**Equus caballus GM2A – GM2 activator protein [Q3S4D6]**

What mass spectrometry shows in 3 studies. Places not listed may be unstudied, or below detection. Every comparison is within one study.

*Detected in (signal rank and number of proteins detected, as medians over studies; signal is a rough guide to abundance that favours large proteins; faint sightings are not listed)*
- yolk sac fluid — no. 36 of 660 (1 study)
- uterine fluid — no. 65 of 360 (1 study)
- seminal plasma — no. 270 of 550 (1 study)
- common digital extensor tendon — no. 1400 of 3800 (1 study)
- superficial digital flexor tendon — no. 1700 of 4600 (1 study)
- deep digital flexor tendon — no. 2200 of 3900 (1 study)

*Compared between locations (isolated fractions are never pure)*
- Equus caballus; deep digital flexor tendon vs common digital extensor tendon: 1.7-fold lower (n=19)